Felis catus GRB2 (Growth factor receptor bound protein 2)

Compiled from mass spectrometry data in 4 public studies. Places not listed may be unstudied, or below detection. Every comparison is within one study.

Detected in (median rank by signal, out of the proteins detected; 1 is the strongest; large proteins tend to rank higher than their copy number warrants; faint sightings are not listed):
brain; no. 710 of 1300 (1 study)
skeletal muscle; no. 880 of 2100 (1 study)
renal cortex; no. 1600 of 2600 (1 study)
oocytes; no. 1800 of 3200 (1 study)